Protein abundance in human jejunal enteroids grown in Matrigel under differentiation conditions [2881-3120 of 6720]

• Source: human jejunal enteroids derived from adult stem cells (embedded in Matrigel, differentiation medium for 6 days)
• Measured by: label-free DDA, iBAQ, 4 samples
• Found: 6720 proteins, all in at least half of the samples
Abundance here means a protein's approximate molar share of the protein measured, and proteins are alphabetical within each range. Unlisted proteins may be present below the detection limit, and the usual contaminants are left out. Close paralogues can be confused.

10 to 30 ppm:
• AASDHPPT, L-aminoadipate-semialdehyde dehydrogenase-phosphopantetheinyl transferase [Q9NRN7]
• ABCB7, Iron-sulfur clusters transporter ABCB7, mitochondrial [O75027]
• ACAD8, Isobutyryl-CoA dehydrogenase, mitochondrial [Q9UKU7]
• ADISSP, Adipose-secreted signaling protein [Q9GZN8]
• AGPAT3, 1-acyl-sn-glycerol-3-phosphate acyltransferase gamma [Q9NRZ7]
• AIDA, Axin interactor, dorsalization-associated protein [Q96BJ3]
• AIFM2, Ferroptosis suppressor protein 1 [Q9BRQ8]
• ALDH4A1, Delta-1-pyrroline-5-carboxylate dehydrogenase, mitochondrial [P30038]
• ALG3, Dol-P-Man:Man(5)GlcNAc(2)-PP-Dol alpha-1,3-mannosyltransferase [Q92685]
• AMDHD2, N-acetylglucosamine-6-phosphate deacetylase [Q9Y303]
• ANKZF1, tRNA endonuclease ANKZF1 [Q9H8Y5]
• ARFGAP1, ADP-ribosylation factor GTPase-activating protein 1 [Q8N6T3]
• ARFGAP3, ADP-ribosylation factor GTPase-activating protein 3 [Q9NP61]
• ARMC1, Armadillo repeat-containing protein 1 [Q9NVT9]
• ARSL, Arylsulfatase L [P51690]
• ATG9A, Autophagy-related protein 9A [Q7Z3C6]
• ATL2, Atlastin-2 [Q8NHH9]
• ATP2B1, Plasma membrane calcium-transporting ATPase 1 [P20020]
• ATXN3, Ataxin-3 [P54252]
• B3GAT3, Galactosylgalactosylxylosylprotein 3-beta-glucuronosyltransferase 3 [O94766]
• BAIAP2, BAR/IMD domain-containing adapter protein 2 [Q9UQB8]
• BCL2L13, Bcl-2-like protein 13 [Q9BXK5]
• BLOC1S2, Biogenesis of lysosome-related organelles complex 1 subunit 2 [Q6QNY1]
• BLOC1S6, Biogenesis of lysosome-related organelles complex 1 subunit 6 [Q9UL45]
• CA1, Carbonic anhydrase 1 [P00915]
• CARMIL1, F-actin-uncapping protein LRRC16A [Q5VZK9]
• CASP8, Caspase-8 [Q14790]
• CBFB, Core-binding factor subunit beta [Q13951]
• CCAR1, Cell division cycle and apoptosis regulator protein 1 [Q8IX12]
• CCDC51, Mitochondrial potassium channel [Q96ER9]
• CDC42SE2, CDC42 small effector protein 2 [Q9NRR3]
• CEACAM1, Cell adhesion molecule CEACAM1 [P13688]
• CHMP3, Charged multivesicular body protein 3 [Q9Y3E7]
• CHMP7, Charged multivesicular body protein 7 [Q8WUX9]
• CKAP5, Cytoskeleton-associated protein 5 [Q14008]
• CLDN1, Claudin-1 [O95832]
• CLIC5, Chloride intracellular channel protein 5 [Q9NZA1]
• CLPX, ATP-dependent clpX-like chaperone, mitochondrial [O76031]
• CMC2, COX assembly mitochondrial protein 2 homolog [Q9NRP2]
• CNOT2, CCR4-NOT transcription complex subunit 2 [Q9NZN8]
• CNOT9, CCR4-NOT transcription complex subunit 9 [Q92600]
• COMMD4, COMM domain-containing protein 4 [Q9H0A8]
• COQ5, 2-methoxy-6-polyprenyl-1,4-benzoquinol methylase, mitochondrial [Q5HYK3]
• COX11, Cytochrome c oxidase assembly protein COX11, mitochondrial [Q9Y6N1]
• CPSF3, Cleavage and polyadenylation specificity factor subunit 3 [Q9UKF6]
• CUL4A, Cullin-4A [Q13619]
• CXADR, Coxsackievirus and adenovirus receptor [P78310]
• CYB5R1, NADH-cytochrome b5 reductase 1 [Q9UHQ9]
• CYP4F2, Cytochrome P450 4F2 [P78329]
• DDX39A, ATP-dependent RNA helicase DDX39A [O00148]
• DDX47, Probable ATP-dependent RNA helicase DDX47 [Q9H0S4]
• DGKA, Diacylglycerol kinase alpha [P23743]
• DLG1, Disks large homolog 1 [Q12959]
• DNMT1, DNA (cytosine-5)-methyltransferase 1 [P26358]
• DPCD, Protein DPCD [Q9BVM2]
• DYNLT3, Dynein light chain Tctex-type 3 [P51808]
• EHBP1, EH domain-binding protein 1 [Q8NDI1]
• EIF1AD, Probable RNA-binding protein EIF1AD [Q8N9N8]
• EMC7, Endoplasmic reticulum membrane protein complex subunit 7 [Q9NPA0]
• EPB41L4B, Band 4.1-like protein 4B [Q9H329]
• EPN1, Epsin-1 [Q9Y6I3]
• ERI1, 3'-5' exoribonuclease 1 [Q8IV48]
• EXOC7, Exocyst complex component 7 [Q9UPT5]
• FAM3B, Protein FAM3B [P58499]
• FAM91A1, Protein FAM91A1 [Q658Y4]
• FDX2, Ferredoxin-2, mitochondrial [Q6P4F2]
• FECH, Ferrochelatase, mitochondrial [P22830]
• FOXRED1, FAD-dependent oxidoreductase domain-containing protein 1 [Q96CU9]
• FUOM, Fucose mutarotase [A2VDF0]
• GALK2, N-acetylgalactosamine kinase [Q01415]
• GATA6, Transcription factor GATA-6 [Q92908]
• GCAT, 2-amino-3-ketobutyrate coenzyme A ligase, mitochondrial [O75600]
• GID8, Glucose-induced degradation protein 8 homolog [Q9NWU2]
• GLDC, Glycine dehydrogenase (decarboxylating), mitochondrial [P23378]
• GLUL, Glutamine synthetase [P15104]
• GOLGA2, Golgin subfamily A member 2 [Q08379]
• GOLM2, Protein GOLM2 [Q6P4E1]
• HAGH, Hydroxyacylglutathione hydrolase, mitochondrial [Q16775]
• HIF1AN, Hypoxia-inducible factor 1-alpha inhibitor [Q9NWT6]
• HINT3, Adenosine 5'-monophosphoramidase HINT3 [Q9NQE9]
• HMOX2, Heme oxygenase 2 [P30519]
• HOOK2, Protein Hook homolog 2 [Q96ED9]
• HSD17B7, 3-keto-steroid reductase/17-beta-hydroxysteroid dehydrogenase 7 [P56937]
• HSPB1, Heat shock protein beta-1 [P04792]
• IAH1, Isoamyl acetate-hydrolyzing esterase 1 homolog [Q2TAA2]
• IFI35, Interferon-induced 35 kDa protein [P80217]
• IKBIP, Inhibitor of nuclear factor kappa-B kinase-interacting protein [Q70UQ0]
• IMP4, U3 small nucleolar ribonucleoprotein protein IMP4 [Q96G21]
• IRF2BP1, Interferon regulatory factor 2-binding protein 1 [Q8IU81]
• ITM2B, Integral membrane protein 2B [Q9Y287]
• ITPKA, Inositol-trisphosphate 3-kinase A [P23677]
• IVD, Isovaleryl-CoA dehydrogenase, mitochondrial [P26440]
• IVNS1ABP, Influenza virus NS1A-binding protein [Q9Y6Y0]
• KEAP1, Kelch-like ECH-associated protein 1 [Q14145]
• KHK, Ketohexokinase [P50053]
• KIF2A, Kinesin-like protein KIF2A [O00139]
• KIFC1, Kinesin-like protein KIFC1 [Q9BW19]
• KLC1, Kinesin light chain 1 [Q07866]
• LCLAT1, Lysocardiolipin acyltransferase 1 [Q6UWP7]
• LDAH, Lipid droplet-associated hydrolase [Q9H6V9]
• LMF2, Lipase maturation factor 2 [Q9BU23]
• LONP2, Lon protease homolog 2, peroxisomal [Q86WA8]
• LRPAP1, Alpha-2-macroglobulin receptor-associated protein [P30533]
• LSM14B, Protein LSM14 homolog B [Q9BX40]
• LUC7L2, Putative RNA-binding protein Luc7-like 2 [Q9Y383]
• LYRM4, LYR motif-containing protein 4 [Q9HD34]
• LYRM7, Complex III assembly factor LYRM7 [Q5U5X0]
• LZTFL1, Leucine zipper transcription factor-like protein 1 [Q9NQ48]
• MAN2B2, Epididymis-specific alpha-mannosidase [Q9Y2E5]
• MANBA, Beta-mannosidase [O00462]
• MAP2K4, Dual specificity mitogen-activated protein kinase kinase 4 [P45985]
• MARCKSL1, MARCKS-related protein [P49006]
• MBNL2, Muscleblind-like protein 2 [Q5VZF2]
• MDP1, Magnesium-dependent phosphatase 1 [Q86V88]
• Med19, Mediator of RNA polymerase II transcription subunit 19 [Q8C1S0]
• MED20, Mediator of RNA polymerase II transcription subunit 20 [Q9H944]
• MFSD5, Molybdate-anion transporter [Q6N075]
• MICAL1, [F-actin]-monooxygenase MICAL1 [Q8TDZ2]
• MICU2, Calcium uptake protein 2, mitochondrial [Q8IYU8]
• MRE11, Double-strand break repair protein MRE11 [P49959]
• MRPL18, Large ribosomal subunit protein uL18m [Q9H0U6]
• MRPL20, Large ribosomal subunit protein bL20m [Q9BYC9]
• MRPL27, Large ribosomal subunit protein bL27m [Q9P0M9]
• MRPL35, Large ribosomal subunit protein bL35m [Q9NZE8]
• MRPL52, Large ribosomal subunit protein mL52 [Q86TS9]
• MRPS12, Small ribosomal subunit protein uS12m [O15235]
• MT-ATP8, ATP synthase F(0) complex subunit 8 [P03928]
• MTREX, Exosome RNA helicase MTR4 [P42285]
• MUC13, Mucin-13 [Q9H3R2]
• MVB12A, Multivesicular body subunit 12A [Q96EY5]
• MVK, Mevalonate kinase [Q03426]
• MYD88, Myeloid differentiation primary response protein MyD88 [Q99836]
• MYO1E, Unconventional myosin-Ie [Q12965]
• NACC1, Nucleus accumbens-associated protein 1 [Q96RE7]
• NDRG2, Protein NDRG2 [Q9UN36]
• NDUFA6, NADH dehydrogenase [ubiquinone] 1 alpha subcomplex subunit 6 [P56556]
• NDUFB10, NADH dehydrogenase [ubiquinone] 1 beta subcomplex subunit 10 [O96000]
• NECTIN4, Nectin-4 [Q96NY8]
• NEK9, Serine/threonine-protein kinase Nek9 [Q8TD19]
• Nfya, Nuclear transcription factor Y subunit alpha [P23708]
• NIFK, MKI67 FHA domain-interacting nucleolar phosphoprotein [Q9BYG3]
• NRDC, Nardilysin [O43847]
• NSUN2, RNA cytosine C(5)-methyltransferase NSUN2 [Q08J23]
• NUP107, Nuclear pore complex protein Nup107 [P57740]
• NUP37, Nucleoporin Nup37 [Q8NFH4]
• NUP88, Nuclear pore complex protein Nup88 [Q99567]
• OGFOD3, 2-oxoglutarate and iron-dependent oxygenase domain-containing protein 3 [Q6PK18]
• OSBPL3, Oxysterol-binding protein-related protein 3 [Q9H4L5]
• OXSM, 3-oxoacyl-[acyl-carrier-protein] synthase, mitochondrial [Q9NWU1]
• Paip2, Polyadenylate-binding protein-interacting protein 2 [Q9D6V8]
• PCK1, Phosphoenolpyruvate carboxykinase, cytosolic [GTP] [P35558]
• PDCD11, Protein RRP5 homolog [Q14690]
• PDZD11, PDZ domain-containing protein 11 [Q5EBL8]
• PEX3, Peroxisomal biogenesis factor 3 [P56589]
• PHC2, Polyhomeotic-like protein 2 [Q8IXK0]
• PIGK, GPI-anchor transamidase [Q92643]
• PIP4K2C, Phosphatidylinositol 5-phosphate 4-kinase type-2 gamma [Q8TBX8]
• PLAAT3, Phospholipase A and acyltransferase 3 [P53816]
• PLEKHA6, Pleckstrin homology domain-containing family A member 6 [Q9Y2H5]
• PNKP, Bifunctional polynucleotide phosphatase/kinase [Q96T60]
• PNPLA6, Patatin-like phospholipase domain-containing protein 6 [Q8IY17]
• POLR1D, DNA-directed RNA polymerases I and III subunit RPAC2 [P0DPB6]
• PPIL4, Peptidyl-prolyl cis-trans isomerase-like 4 [Q8WUA2]
• PPL, Periplakin [O60437]
• PPP2R5A, Serine/threonine-protein phosphatase 2A 56 kDa regulatory subunit alpha isoform [Q15172]
• PRPF6, Pre-mRNA-processing factor 6 [O94906]
• PSIP1, PC4 and SFRS1-interacting protein [O75475]
• PTRH1, Peptidyl-tRNA hydrolase [Q86Y79]
• RAB27B, Ras-related protein Rab-27B [O00194]
• RAB32, Ras-related protein Rab-32 [Q13637]
• RASAL1, RasGAP-activating-like protein 1 [O95294]
• RASSF5, Ras association domain-containing protein 5 [Q8WWW0]
• RDH13, Retinol dehydrogenase 13 [Q8NBN7]
• RFC3, Replication factor C subunit 3 [P40938]
• RFT1, Man(5)GlcNAc(2)-PP-dolichol translocation protein RFT1 [Q96AA3]
• RIMOC1, RAB7A-interacting MON1-CCZ1 complex subunit 1 [A6NDU8]
• RNASE1, Ribonuclease pancreatic [P07998]
• RNF7, RING-box protein 2 [Q9UBF6]
• ROCK2, Rho-associated protein kinase 2 [O75116]
• RPAP1, RNA polymerase II-associated protein 1 [Q9BWH6]
• RRP12, RRP12-like protein [Q5JTH9]
• RSU1, Ras suppressor protein 1 [Q15404]
• SCD5, Stearoyl-CoA desaturase 5 [Q86SK9]
• SCYL1, N-terminal kinase-like protein [Q96KG9]
• SDC4, Syndecan-4 [P31431]
• SEC23IP, SEC23-interacting protein [Q9Y6Y8]
• SEL1L, Protein sel-1 homolog 1 [Q9UBV2]
• SELENOS, Selenoprotein S [Q9BQE4]
• SERPINB8, Serpin B8 [P50452]
• SETD3, Actin-histidine N-methyltransferase [Q86TU7]
• SHKBP1, SH3KBP1-binding protein 1 [Q8TBC3]
• SLAIN2, SLAIN motif-containing protein 2 [Q9P270]
• SLC12A7, Solute carrier family 12 member 7 [Q9Y666]
• SLC35C1, GDP-fucose transporter 1 [Q96A29]
• SLC9A1, Sodium/hydrogen exchanger 1 [P19634]
• SMAD4, Mothers against decapentaplegic homolog 4 [Q13485]
• SMPDL3B, Acid sphingomyelinase-like phosphodiesterase 3b [Q92485]
• SQLE, Squalene monooxygenase [Q14534]
• SRSF11, Serine/arginine-rich splicing factor 11 [Q05519]
• SS18, Protein SSXT [Q15532]
• STK11IP, Serine/threonine-protein kinase 11-interacting protein [Q8N1F8]
• SUPT5H, Transcription elongation factor SPT5 [O00267]
• SYNM, Synemin [O15061]
• TAB1, TGF-beta-activated kinase 1 and MAP3K7-binding protein 1 [Q15750]
• TAF10, Transcription initiation factor TFIID subunit 10 [Q12962]
• TBC1D22B, TBC1 domain family member 22B [Q9NU19]
• THG1L, Probable tRNA(His) guanylyltransferase [Q9NWX6]
• TIMP1, Metalloproteinase inhibitor 1 [P01033]
• TM9SF1, Transmembrane 9 superfamily member 1 [O15321]
• TMEM161A, Transmembrane protein 161A [Q9NX61]
• TMEM214, Transmembrane protein 214 [Q6NUQ4]
• TMEM9, Proton-transporting V-type ATPase complex assembly regulator TMEM9 [Q9P0T7]
• TMX2, Thioredoxin-related transmembrane protein 2 [Q9Y320]
• TNFRSF10B, Tumor necrosis factor receptor superfamily member 10B [O14763]
• TOM1L2, TOM1-like protein 2 [Q6ZVM7]
• TOR2A, Torsin-2A [Q5JU69]
• TP53BP1, TP53-binding protein 1 [Q12888]
• TRAPPC4, Trafficking protein particle complex subunit 4 [Q9Y296]
• TTC1, Tetratricopeptide repeat protein 1 [Q99614]
• TTYH3, Protein tweety homolog 3 [Q9C0H2]
• TUBG1/TUBG2, Tubulin gamma-1 chain [P23258]
• TUBGCP3, Gamma-tubulin complex component 3 [Q96CW5]
• UBAP2, Ubiquitin-associated protein 2 [Q5T6F2]
• Ube2g1, Ubiquitin-conjugating enzyme E2 G1 [P62254]
• UBE2V1, Ubiquitin-conjugating enzyme E2 variant 1 [Q13404]
• UBE3A, Ubiquitin-protein ligase E3A [Q05086]
• UBE4A, Ubiquitin conjugation factor E4 A [Q14139]
• UBL4A, Ubiquitin-like protein 4A [P11441]
• VARS2, Valine--tRNA ligase, mitochondrial [Q5ST30]
• VPS36, Vacuolar protein-sorting-associated protein 36 [Q86VN1]
• VPS37B, Vacuolar protein sorting-associated protein 37B [Q9H9H4]
• VWA1, von Willebrand factor A domain-containing protein 1 [Q6PCB0]
• WASHC5, WASH complex subunit 5 [Q12768]
• WDFY1, WD repeat and FYVE domain-containing protein 1 [Q8IWB7]
• WDR4, tRNA (guanine-N(7)-)-methyltransferase non-catalytic subunit WDR4 [P57081]
• WIPF2, WAS/WASL-interacting protein family member 2 [Q8TF74]
• ZC3HAV1, Zinc finger CCCH-type antiviral protein 1 [Q7Z2W4]
• ZNHIT2, Zinc finger HIT domain-containing protein 2 [Q9UHR6]
• Zranb2, Zinc finger Ran-binding domain-containing protein 2 [Q9R020]
• ZW10, Centromere/kinetochore protein zw10 homolog [O43264]